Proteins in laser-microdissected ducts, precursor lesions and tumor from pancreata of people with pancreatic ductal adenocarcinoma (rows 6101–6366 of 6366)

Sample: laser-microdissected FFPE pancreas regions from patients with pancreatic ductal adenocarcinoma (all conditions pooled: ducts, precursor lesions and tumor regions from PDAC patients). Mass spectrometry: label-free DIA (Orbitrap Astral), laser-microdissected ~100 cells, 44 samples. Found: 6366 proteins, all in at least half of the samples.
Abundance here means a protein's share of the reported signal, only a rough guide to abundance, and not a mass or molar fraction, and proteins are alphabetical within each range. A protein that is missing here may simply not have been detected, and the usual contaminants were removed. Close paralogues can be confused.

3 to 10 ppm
gene_name	protein_id
AAGAB	Q6PD74
AAR2	Q9Y312
ABHD5	Q8WTS1
ACVR1	Q04771
ADAM15	Q13444
ADGRE5	P48960
ADI1	Q9BV57
ADPRH	P54922
ALS2	Q96Q42
ANAPC16	Q96DE5
ANAPC4	Q9UJX5
ANKS3	Q6ZW76
AP5S1	Q9NUS5
APBB1	O00213
ARHGAP25	P42331
ARK2N	Q96B23
ARL14EP	Q8N8R7
ARRB2	P32121
ATG101	Q9BSB4
ATP11B	Q9Y2G3
BSCL2	Q96G97
C19orf12	Q9NSK7
C5orf24	Q7Z6I8
CACUL1	Q86Y37
CALCOCO2	Q13137
CAMK1D	Q8IU85
CAMLG	P49069
CARD11	Q9BXL7
CCM2	Q9BSQ5
CCNH	P51946
CCNYL1	Q8N7R7
CDK16	Q00536
CDK17	Q00537
CDKN2C	P42773
CEBPB	P17676
CEP192	Q8TEP8
CEP55	Q53EZ4
CFAP410	O43822
CHKA	P35790
CHPF2	Q9P2E5
CHPT1	Q8WUD6
CLK2	P49760
CNNM4	Q6P4Q7
CNOT8	Q9UFF9
CPN2	P22792
CPTP	Q5TA50
CRTC1	Q6UUV9
CTDSPL2	Q05D32
CTU2	Q2VPK5
CYLD	Q9NQC7
DAPK1	P53355
DDX59	Q5T1V6
DENND4A	Q7Z401
DLGAP4	Q9Y2H0
DMTN	Q08495
DPH6	Q7L8W6
DPY19L4	Q7Z388
DTNBP1	Q96EV8
DTWD2	Q8NBA8
E2F4	Q16254
EFNA1	P20827
EIF1AD	Q8N9N8
EIF2AK3	Q9NZJ5
EPN3	Q9H201
ERCC4	Q92889
ERI1	Q8IV48
F8A1	P23610
FAIM	Q9NVQ4
FAM83G	A6ND36
FAS	P25445
FBXL15	Q9H469
FBXO4	Q9UKT5
FHIP1B	Q8N612
FIG4	Q92562
FOXK2	Q01167
FOXO3	O43524
GAS6	Q14393
GASK1B	Q6UWH4
GATAD1	Q8WUU5
GGA2	Q9UJY4
GIMAP1	Q8WWP7
GPN1	Q9HCN4
GPSM1	Q86YR5
GSTT2B	P0CG30
HCFC2	Q9Y5Z7
HCK	P08631
HEMK2	Q9Y5N5
HGSNAT	Q68CP4
HK3	P52790
HLCS	P50747
HPS5	Q9UPZ3
HTRA1	Q92743
IFT20	Q8IY31
INPP4A	Q96PE3
INPP5A	Q14642
INPP5K	Q9BT40
INTS15	Q96N11
ISCU	Q9H1K1
ITPKC	Q96DU7
KAT2A	Q92830
KBTBD2	Q8IY47
KCNH2	Q12809
KDM6A	O15550
KIAA0930	Q6ICG6
KIF16B	Q96L93
KIN	O60870
KMT2B	Q9UMN6
KPTN	Q9Y664
LLPH	Q9BRT6
LPIN1	Q14693
LRRC57	Q8N9N7
LYSMD3	Q7Z3D4
LZTS1	Q9Y250
MCRS1	Q96EZ8
MED22	Q15528
MED30	Q96HR3
MGAT5	Q09328
MGRN1	O60291
MIB1	Q86YT6
MLLT1	Q03111
MT-ND5	P03915
MTHFSD	Q2M296
MTMR10	Q9NXD2
MTMR11	A4FU01
MYO10	Q9HD67
NCF4	Q15080
NCOA6	Q14686
NDUFAB1	O14561
NEPRO	Q6NW34
NFKBIE	O00221
NFXL1	Q6ZNB6
NMRK1	Q9NWW6
NOL8	Q76FK4
NPRL3	Q12980
ORC3	Q9UBD5
OSCP1	Q8WVF1
P4HTM	Q9NXG6
PACSIN3	Q9UKS6
PAGR1	Q9BTK6
PAIP2	Q9BPZ3
PARD3B	Q8TEW8
PARP16	Q8N5Y8
PDK2	Q15119
PEX13	Q92968
PEX16	Q9Y5Y5
PIAS3	Q9Y6X2
PITPNC1	Q9UKF7
PLPP2	O43688
POGK	Q9P215
POLA1	P09884
PPBP	P02775
PPP2R5B	Q15173
PPP3CC	P48454
PRIM2	P49643
PRPH	P41219
PTAR1	Q7Z6K3
PTPN3	P26045
PTPRU	Q92729
PTRH1	Q86Y79
PWWP2A	Q96N64
RALYL	Q86SE5
RAPGEF1	Q13905
RARRES2	Q99969
RASAL2	Q9UJF2
RAVER2	Q9HCJ3
RBBP8	Q99708
RBKS	Q9H477
RBSN	Q9H1K0
RIOK2	Q9BVS4
RNF13	O43567
RPP40	O75818
RSBN1L	Q6PCB5
RUFY3	Q7L099
RXRA	P19793
RYBP	Q8N488
SDC4	P31431
SEPTIN4	O43236
SERF2	P84101
SERPINA6	P08185
SEZ6L2	Q6UXD5
SGCE	O43556
SH3RF1	Q7Z6J0
SH3TC1	Q8TE82
SHBG	P04278
SIK3	Q9Y2K2
SLC25A36	Q96CQ1
SLC39A1	Q9NY26
SLC41A3	Q96GZ6
SMARCAD1	Q9H4L7
SMC6	Q96SB8
SMPD1	P17405
SMUG1	Q53HV7
SNX14	Q9Y5W7
SOX9	P48436
SPAG7	O75391
SPATA18	Q8TC71
SPG11	Q96JI7
SPIRE1	Q08AE8
STAT5A	P42229
STEEP1	Q9H5V9
STN1	Q9H668
STX3	Q13277
SYNE3	Q6ZMZ3
TAB2	Q9NYJ8
TAOK2	Q9UL54
TARBP2	Q15633
TAX1BP1	Q86VP1
TBC1D8	O95759
TECPR1	Q7Z6L1
TEFM	Q96QE5
TEX2	Q8IWB9
TIMM10	P62072
TIMM23	O14925
TMEM177	Q53S58
TPPP	O94811
TRAPPC2/TRAPPC2B	P0DI81
TRIM27	P14373
TTC28	Q96AY4
TTF2	Q9UNY4
TXNDC15	Q96J42
UMAD1	C9J7I0
UNG	P13051
UQCC1	Q9NVA1
USP36	Q9P275
USP43	Q70EL4
USP54	Q70EL1
USP6NL	Q92738
VANGL1	Q8TAA9
VPS13B	Q7Z7G8
VSIG4	Q9Y279
WDR45	Q9Y484
WRN	Q14191
WWOX	Q9NZC7
YPEL5	P62699
YRDC	Q86U90
ZBTB20	Q9HC78
ZBTB8OS	Q8IWT0
ZER1	Q7Z7L7
ZFYVE26	Q68DK2
ZMYM3	Q14202
ZNF24	P17028
ZNF280D	Q6N043
ZNF316	A6NFI3
ZNF592	Q92610
ZNF609	O15014
ZNG1B/ZNG1A	Q8IUF1
ZYG11B	Q9C0D3

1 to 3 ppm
gene	accession
AP5M1	Q9H0R1
ARNT	P27540
ATF2	P15336
CNST	Q6PJW8
COMMD8	Q9NX08
CYTH1	Q15438
GABARAPL2	P60520
GPATCH4	Q5T3I0
HACE1	Q8IYU2
HMG20B	Q9P0W2
KMT2D	O14686
NCOA7	Q8NI08
OGFOD2	Q6N063
RIT1	Q92963
RPP14	O95059
SHROOM1	Q2M3G4
SPHK2	Q9NRA0
TAF8	Q7Z7C8
ZNF608	Q9ULD9